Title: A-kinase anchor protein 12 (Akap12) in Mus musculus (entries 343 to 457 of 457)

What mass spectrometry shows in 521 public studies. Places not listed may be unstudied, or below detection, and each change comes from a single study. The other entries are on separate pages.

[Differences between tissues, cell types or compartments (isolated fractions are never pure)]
GFP-positive vs reporter-negative cells — FACS-sorted cells from mouse embryonic stem cell-derived gastruloids — 1.6x lower (n=3)
RFP-positive vs reporter-negative cells — FACS-sorted cells from mouse embryonic stem cell-derived gastruloids — 2.2x lower (n=3)
crypt region (Paneth cell-enriched) vs smooth muscle — laser-capture microdissected regions of mouse small intestine — 1.8x lower (n=3)
kidney vs brain — Mus musculus — 2.9x lower (n=2)
kidney vs brain — Mus musculus — 1.9x lower (n=2)
kidney vs liver, ZT4 — Mus musculus nuclear extract — 5.7x higher (n=3)
kidney vs liver, ZT7 — Mus musculus nuclear extract — 3.9x higher (n=3)
abscess vs cortex, 4 days post infection — Mus musculus — 2.4x higher (n=3)
liver vs brain — Mus musculus — 4.5x lower (n=2)
liver vs brain — Mus musculus — 3.3x lower (n=2)
lung vs liver, ZT7 — Mus musculus nuclear extract — 33x higher (n=3)
lung vs liver, ZT10 — Mus musculus nuclear extract — 34x higher (n=3)
mesangial cells vs endothelial cells — Mus musculus — 2.2x higher (n=5)
nucleus vs whole cell input — mouse neural stem cells — 2.7x lower (n=4)
nucleus vs cytosol — mouse neural stem cells — 3.4x lower (n=4)
podocytes vs endothelial cells — Mus musculus — 2.6x higher (n=5)
epithelial cell-enriched fraction vs whole jejunum tissue — Mus musculus — 2.1x lower (n=9)
tendon vs central muscle — soleus muscle of mice, dissected into parts — 3.3x higher (n=4)
tendon vs muscle-tendon junction — soleus muscle of mice, dissected into parts — 2.9x higher (n=4)
thymus vs spleen — Mus musculus — 1.5x higher (n=3)

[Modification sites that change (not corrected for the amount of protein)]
S1292 phosphorylation (Q9WTQ5): dexamethasone vs untreated, both unstimulated — mouse 3T3-L1 adipocytes differentiated in culture — 3.7x lower (n=4)
S1292 phosphorylation (Q9WTQ5): 72 h of epiblast-like cell induction vs untreated — mouse embryonic stem cells (E14TG2a) differentiated towards epiblast-like cells — 3.5x higher (n=4)
S1292 phosphorylation (Q9WTQ5): 32 °C vs 37 °C, both in 350 mOsm/l medium — quiescent primary lung fibroblasts from mice, grown to confluence in culture — 1.4x higher (n=2)
S1351 phosphorylation (Q9WTQ5): insulin (100 nM, 10 min) vs no insulin, in dexamethasone-treated cells — mouse 3T3-L1 adipocytes differentiated in culture — 7x lower (n=4)
S1351 phosphorylation (Q9WTQ5): 24 h of epiblast-like cell induction vs untreated — mouse embryonic stem cells (E14TG2a) differentiated towards epiblast-like cells — 4x higher (n=4)
S1351 phosphorylation (Q9WTQ5): 72 h of epiblast-like cell induction vs untreated — mouse embryonic stem cells (E14TG2a) differentiated towards epiblast-like cells — 3.1x higher (n=4)
S1400 phosphorylation (Q9WTQ5): human ULK1 re-expression vs vector control, both starved in HBSS — ULK1/ULK2 double knockout mouse embryonic fibroblasts — 5.7x higher (n=5)
S1400 phosphorylation (Q9WTQ5): etoposide (0.5 µM, 4 h) vs untreated — mouse embryonic stem cells grown in SILAC medium — 1.6x lower (n=2)
S1462 phosphorylation (Q9WTQ5): Dp1Tyb (three Dyrk1a copies) vs Dp1Tyb with Dyrk1a reduced to two copies — embryonic hearts of E13.5 mice — 1.5x higher (n=5)
S221 phosphorylation (Q9WTQ5): human ULK1 re-expression vs vector control, both starved in HBSS — ULK1/ULK2 double knockout mouse embryonic fibroblasts — 13x higher (n=5)
S234 phosphorylation (Q9WTQ5): antimycin A vs untreated, both insulin-stimulated — mouse 3T3-L1 adipocytes differentiated in culture — 1.5x higher (n=4)
S234 phosphorylation (Q9WTQ5): dexamethasone vs untreated, both unstimulated — mouse 3T3-L1 adipocytes differentiated in culture — 4.1x lower (n=4)
S234 phosphorylation (Q9WTQ5): antimycin A vs untreated, both unstimulated — mouse 3T3-L1 adipocytes differentiated in culture — 1.9x higher (n=4)
S270 phosphorylation (Q9WTQ5): BCNU and auranofin (2 h) vs untreated, both stimulated with insulin — 3T3-L1 adipocytes differentiated in culture from fibroblasts — 1.9x higher (n=4)
S270 phosphorylation (Q9WTQ5): insulin (100 nM, 10 min) vs no insulin, in control cells — mouse 3T3-L1 adipocytes differentiated in culture — 7.8x higher (n=6)
S270 phosphorylation (Q9WTQ5): insulin (100 nM, 10 min) vs no insulin, in TNF-treated cells — mouse 3T3-L1 adipocytes differentiated in culture — 6.5x higher (n=4)
S270 phosphorylation (Q9WTQ5): insulin (100 nM, 10 min) vs no insulin, in MPQ-treated cells — mouse 3T3-L1 adipocytes differentiated in culture — 20x higher (n=4)
S270 phosphorylation (Q9WTQ5): insulin (100 nM, 10 min) vs no insulin, in antimycin A-treated cells — mouse 3T3-L1 adipocytes differentiated in culture — 6.4x higher (n=4); this study has 3 more such comparisons
S270 phosphorylation (Q9WTQ5): 5 min of epiblast-like cell induction vs untreated — mouse embryonic stem cells (E14TG2a) differentiated towards epiblast-like cells — 9.8x higher (n=4)
S270 phosphorylation (Q9WTQ5): 30 min of epiblast-like cell induction vs untreated — mouse embryonic stem cells (E14TG2a) differentiated towards epiblast-like cells — 15x higher (n=4)
S270 phosphorylation (Q9WTQ5): 1 h of epiblast-like cell induction vs untreated — mouse embryonic stem cells (E14TG2a) differentiated towards epiblast-like cells — 15x higher (n=4)
S270 phosphorylation (Q9WTQ5): 4OHT induction of cRAF-ErT2 (2 h) vs non-induced, both with DMSO — Erk1-knockout, Erk2-null mouse embryonic stem cells expressing analogue-sensitive Erk2 Q103A and inducible cRAF-ErT2 — 4.1x higher (n=3)
S270 phosphorylation (Q9WTQ5): day 3 vs day 1 after plating, Erk1 R84H — mouse NIH3T3 cell clones stably expressing human Erk1 — 4x higher (n=3)
S270+S273 phosphorylation (Q9WTQ5): TrkC D240A;D242A knock-in vs wild type — cortex of 4-6 week-old mice — 1.8x lower (n=4)
S273 phosphorylation (Q9WTQ5): insulin stimulation vs no insulin, both untreated — 3T3-L1 adipocytes differentiated in culture from fibroblasts — 7.1x higher (n=4)
S273 phosphorylation (Q9WTQ5): insulin (100 nM, 10 min) vs no insulin, in MPQ-treated cells — mouse 3T3-L1 adipocytes differentiated in culture — 28x higher (n=4)
S273 phosphorylation (Q9WTQ5): HBSS starvation (1 h) vs fed DMEM, in ULK1-re-expressing cells — ULK1/ULK2 double knockout mouse embryonic fibroblasts — 1.7x lower (n=5)
S273 phosphorylation (Q9WTQ5): 5 min of epiblast-like cell induction vs untreated — mouse embryonic stem cells (E14TG2a) differentiated towards epiblast-like cells — 6.9x higher (n=4)
S273 phosphorylation (Q9WTQ5): 30 min of epiblast-like cell induction vs untreated — mouse embryonic stem cells (E14TG2a) differentiated towards epiblast-like cells — 9.6x higher (n=4)
S273 phosphorylation (Q9WTQ5): 1 h of epiblast-like cell induction vs untreated — mouse embryonic stem cells (E14TG2a) differentiated towards epiblast-like cells — 8.6x higher (n=4)
S276 phosphorylation (Q9WTQ5): 30 min of epiblast-like cell induction vs untreated — mouse embryonic stem cells (E14TG2a) differentiated towards epiblast-like cells — quantified only in 30 min (n=4)
S350 phosphorylation (Q9WTQ5): dexamethasone vs untreated, both insulin-stimulated — mouse 3T3-L1 adipocytes differentiated in culture — 2.8x lower (n=4)
S350 phosphorylation (Q9WTQ5): dexamethasone vs untreated, both unstimulated — mouse 3T3-L1 adipocytes differentiated in culture — 2.5x lower (n=4)
S350 phosphorylation (Q9WTQ5): pilocarpine-induced status epilepticus vs mock treatment, both 4 h after, diazepam given to both — hippocampus of adult male C57BL/6N mice — 1.4x higher (n=4)
S350 phosphorylation (Q9WTQ5): 32 °C vs 37 °C, both in 350 mOsm/l medium — quiescent primary lung fibroblasts from mice, grown to confluence in culture — 1.6x higher (n=2)
S36 phosphorylation (Q9WTQ5): chronic insulin vs untreated, both insulin-stimulated — mouse 3T3-L1 adipocytes differentiated in culture — 7.2x higher (n=4)
S371 phosphorylation (Q9WTQ5): dexamethasone vs untreated, both insulin-stimulated — mouse 3T3-L1 adipocytes differentiated in culture — 2.6x lower (n=4)
S371 phosphorylation (Q9WTQ5): dexamethasone vs untreated, both unstimulated — mouse 3T3-L1 adipocytes differentiated in culture — 2.5x lower (n=4)
S467 phosphorylation (Q9WTQ5): TrkC D240A;D242A knock-in vs wild type — cortex of 4-6 week-old mice — 1.3x lower (n=4)
S489 phosphorylation (Q9WTQ5): insulin stimulation vs no insulin, both untreated — 3T3-L1 adipocytes differentiated in culture from fibroblasts — 1.6x lower (n=4)
S489 phosphorylation (Q9WTQ5): dexamethasone vs untreated, both insulin-stimulated — mouse 3T3-L1 adipocytes differentiated in culture — 2.2x lower (n=4)
S489 phosphorylation (Q9WTQ5): human ULK1 re-expression vs vector control, both starved in HBSS — ULK1/ULK2 double knockout mouse embryonic fibroblasts — 3.1x higher (n=5)
S489 phosphorylation (Q9WTQ5): 72 h of epiblast-like cell induction vs untreated — mouse embryonic stem cells (E14TG2a) differentiated towards epiblast-like cells — 2.1x lower (n=4)
S498 phosphorylation (Q9WTQ5): HBSS starvation (1 h) vs fed DMEM, in ULK1-re-expressing cells — ULK1/ULK2 double knockout mouse embryonic fibroblasts — 1.6x lower (n=5)
S498 phosphorylation (Q9WTQ5): 72 h of epiblast-like cell induction vs untreated — mouse embryonic stem cells (E14TG2a) differentiated towards epiblast-like cells — 3.8x lower (n=4)
S505 phosphorylation (Q9WTQ5): TrkC D240A;D242A knock-in vs wild type — cortex of 4-6 week-old mice — 1.4x higher (n=4)
S505 phosphorylation (Q9WTQ5): etoposide (0.5 µM, 4 h) vs untreated — mouse embryonic stem cells grown in SILAC medium — 1.9x higher (n=2)
S505 phosphorylation (Q9WTQ5): TrkC D240A;D242A knock-in vs wild type — hippocampus of 4-week-old mice — 1.4x higher (n=4)
S507 phosphorylation (Q9WTQ5): etoposide (0.5 µM, 4 h) vs untreated — mouse embryonic stem cells grown in SILAC medium — 1.6x lower (n=2)
S543 phosphorylation (Q9WTQ5): chronic insulin vs untreated, both insulin-stimulated — mouse 3T3-L1 adipocytes differentiated in culture — 1.5x higher (n=4)
S543 phosphorylation (Q9WTQ5): dexamethasone vs untreated, both insulin-stimulated — mouse 3T3-L1 adipocytes differentiated in culture — 3.4x lower (n=4)
S543 phosphorylation (Q9WTQ5): dexamethasone vs untreated, both unstimulated — mouse 3T3-L1 adipocytes differentiated in culture — 3x lower (n=4)
S552 phosphorylation (UID80888): 0.1 Gy X-rays vs unirradiated, 0.5 h after irradiation — mouse IB10 embryonic stem cells — 1.8x higher (n=6)
S584 phosphorylation (Q9WTQ5): dexamethasone vs untreated, both insulin-stimulated — mouse 3T3-L1 adipocytes differentiated in culture — 3x lower (n=4)
S584 phosphorylation (Q9WTQ5): dexamethasone vs untreated, both unstimulated — mouse 3T3-L1 adipocytes differentiated in culture — 2.8x lower (n=4)
S584 phosphorylation (Q9WTQ5): 32 °C vs 37 °C, both in 350 mOsm/l medium — quiescent primary lung fibroblasts from mice, grown to confluence in culture — 1.4x higher (n=2)
S584 phosphorylation (Q9WTQ5): p38a deletion (4-hydroxytamoxifen) vs ethanol vehicle — mouse mammary tumour cells with a conditional p38a (Mapk14) allele, SILAC-labelled cultures, phosphopeptide-enriched — 1.7x higher (n=7)
S598 phosphorylation (Q9WTQ5): etoposide (0.5 µM, 4 h) vs untreated — mouse embryonic stem cells grown in SILAC medium — 1.5x higher (n=2)
S613 phosphorylation (Q9WTQ5): dexamethasone vs untreated, both insulin-stimulated — mouse 3T3-L1 adipocytes differentiated in culture — 2.5x lower (n=4)
S613 phosphorylation (Q9WTQ5): dexamethasone vs untreated, both unstimulated — mouse 3T3-L1 adipocytes differentiated in culture — 2x lower (n=4)
S615 phosphorylation (Q9WTQ5): dexamethasone vs untreated, both insulin-stimulated — mouse 3T3-L1 adipocytes differentiated in culture — 3x lower (n=4)
S615 phosphorylation (Q9WTQ5): dexamethasone vs untreated, both unstimulated — mouse 3T3-L1 adipocytes differentiated in culture — 2.6x lower (n=4)
S631 phosphorylation (Q9WTQ5): insulin (100 nM, 10 min) vs no insulin, in TNF-treated cells — mouse 3T3-L1 adipocytes differentiated in culture — 350x lower (n=4)
S631 phosphorylation (Q9WTQ5): HBSS starvation (1 h) vs fed DMEM, in ULK1-re-expressing cells — ULK1/ULK2 double knockout mouse embryonic fibroblasts — 1.6x higher (n=5)
S631 phosphorylation (Q9WTQ5): etoposide (0.5 µM, 4 h) vs untreated — mouse embryonic stem cells grown in SILAC medium — 1.7x lower (n=2)
S682 and/or S683 and/or S684 phosphorylation (Q9WTQ5): chronic insulin vs untreated, both insulin-stimulated — mouse 3T3-L1 adipocytes differentiated in culture — 1.8x higher (n=4)
S682 and/or S683 and/or S684 phosphorylation (Q9WTQ5): dexamethasone vs untreated, both insulin-stimulated — mouse 3T3-L1 adipocytes differentiated in culture — 2.3x lower (n=4)
S683 phosphorylation (Q9WTQ5): 30 min of epiblast-like cell induction vs untreated — mouse embryonic stem cells (E14TG2a) differentiated towards epiblast-like cells — 6.8x lower (n=4)
S767 phosphorylation (Q9WTQ5): 4OHT induction of cRAF-ErT2 (2 h) vs non-induced, both with DMSO — Erk1-knockout, Erk2-null mouse embryonic stem cells expressing analogue-sensitive Erk2 Q103A and inducible cRAF-ErT2 — 1.7x lower (n=3)
S767 phosphorylation (Q9WTQ5): 1-NM-PP1 vs DMSO pretreatment, both with 4OHT induction — Erk1-knockout, Erk2-null mouse embryonic stem cells expressing analogue-sensitive Erk2 Q103A and inducible cRAF-ErT2 — 1.5x higher (n=3)
S786 phosphorylation (Q9WTQ5): 4OHT induction of cRAF-ErT2 (2 h) vs non-induced, both with DMSO — Erk1-knockout, Erk2-null mouse embryonic stem cells expressing analogue-sensitive Erk2 Q103A and inducible cRAF-ErT2 — 1.4x higher (n=3)
S786 phosphorylation (Q9WTQ5): TrkC D240A;D242A knock-in vs wild type — hippocampus of 4-week-old mice — 1.3x higher (n=4)
S890 phosphorylation (Q9WTQ5): 1 h of epiblast-like cell induction vs untreated — mouse embryonic stem cells (E14TG2a) differentiated towards epiblast-like cells — 9.9x higher (n=4)
S890 phosphorylation (Q9WTQ5): 4OHT induction of cRAF-ErT2 (2 h) vs non-induced, both with DMSO — Erk1-knockout, Erk2-null mouse embryonic stem cells expressing analogue-sensitive Erk2 Q103A and inducible cRAF-ErT2 — 3.1x higher (n=3)
S890 phosphorylation (Q9WTQ5): 1-NM-PP1 vs DMSO pretreatment, both with 4OHT induction — Erk1-knockout, Erk2-null mouse embryonic stem cells expressing analogue-sensitive Erk2 Q103A and inducible cRAF-ErT2 — 2.1x lower (n=3)
S890 phosphorylation (Q9WTQ5): pilocarpine-induced status epilepticus vs mock treatment, both 4 h after, diazepam given to both — hippocampus of adult male C57BL/6N mice — 1.4x higher (n=4)
S892 phosphorylation (Q9WTQ5): 1 h of epiblast-like cell induction vs untreated — mouse embryonic stem cells (E14TG2a) differentiated towards epiblast-like cells — 4.8x higher (n=4)
S892 phosphorylation (Q9WTQ5): 72 h of epiblast-like cell induction vs untreated — mouse embryonic stem cells (E14TG2a) differentiated towards epiblast-like cells — 2.7x higher (n=4)
S892 phosphorylation (Q9WTQ5): 4OHT induction of cRAF-ErT2 (2 h) vs non-induced, both with DMSO — Erk1-knockout, Erk2-null mouse embryonic stem cells expressing analogue-sensitive Erk2 Q103A and inducible cRAF-ErT2 — 3.3x higher (n=3)
S892 phosphorylation (Q9WTQ5): 1-NM-PP1 vs DMSO pretreatment, both with 4OHT induction — Erk1-knockout, Erk2-null mouse embryonic stem cells expressing analogue-sensitive Erk2 Q103A and inducible cRAF-ErT2 — 2.2x lower (n=3)
S895 phosphorylation (Q9WTQ5): 1 h of epiblast-like cell induction vs untreated — mouse embryonic stem cells (E14TG2a) differentiated towards epiblast-like cells — 4.8x higher (n=4)
S895 phosphorylation (Q9WTQ5): 72 h of epiblast-like cell induction vs untreated — mouse embryonic stem cells (E14TG2a) differentiated towards epiblast-like cells — 2.7x higher (n=4)
S895 phosphorylation (Q9WTQ5): 4OHT induction of cRAF-ErT2 (2 h) vs non-induced, both with DMSO — Erk1-knockout, Erk2-null mouse embryonic stem cells expressing analogue-sensitive Erk2 Q103A and inducible cRAF-ErT2 — 4.1x higher (n=3)
S895 phosphorylation (Q9WTQ5): 1-NM-PP1 vs DMSO pretreatment, both with 4OHT induction — Erk1-knockout, Erk2-null mouse embryonic stem cells expressing analogue-sensitive Erk2 Q103A and inducible cRAF-ErT2 — 2.5x lower (n=3)
T20 phosphorylation (Q9WTQ5): etoposide (0.5 µM, 4 h) vs untreated — mouse embryonic stem cells grown in SILAC medium — 1.8x higher (n=2)
T272 phosphorylation (Q9WTQ5): insulin (100 nM, 10 min) vs no insulin, in control cells — mouse 3T3-L1 adipocytes differentiated in culture — 11x higher (n=6)
T272 phosphorylation (Q9WTQ5): insulin (100 nM, 10 min) vs no insulin, in MPQ-treated cells — mouse 3T3-L1 adipocytes differentiated in culture — 24x higher (n=4)
T272 phosphorylation (Q9WTQ5): insulin (100 nM, 10 min) vs no insulin, in antimycin A-treated cells — mouse 3T3-L1 adipocytes differentiated in culture — 4.2x higher (n=4)
T272 phosphorylation (Q9WTQ5): chronic insulin vs untreated, both insulin-stimulated — mouse 3T3-L1 adipocytes differentiated in culture — 3.1x lower (n=4); this study has 2 more such comparisons
T272 phosphorylation (Q9WTQ5): 30 min of epiblast-like cell induction vs untreated — mouse embryonic stem cells (E14TG2a) differentiated towards epiblast-like cells — quantified only in 30 min (n=4)
T272 phosphorylation (Q9WTQ5): 4OHT induction of cRAF-ErT2 (2 h) vs non-induced, both with DMSO — Erk1-knockout, Erk2-null mouse embryonic stem cells expressing analogue-sensitive Erk2 Q103A and inducible cRAF-ErT2 — 4.4x higher (n=3)
T272 phosphorylation (UID129804): 1 Gy X-rays vs unirradiated, 5 min after irradiation — mouse IB10 embryonic stem cells — 1.6x higher (n=6)
T538 phosphorylation (Q9WTQ5): dexamethasone vs untreated, both insulin-stimulated — mouse 3T3-L1 adipocytes differentiated in culture — 9x lower (n=4)
T583 phosphorylation (Q9WTQ5): 32 °C vs 37 °C, both in 350 mOsm/l medium — quiescent primary lung fibroblasts from mice, grown to confluence in culture — 1.4x higher (n=2)
Y533 phosphorylation (Q9WTQ5): dexamethasone vs untreated, both insulin-stimulated — mouse 3T3-L1 adipocytes differentiated in culture — 6.6x lower (n=4)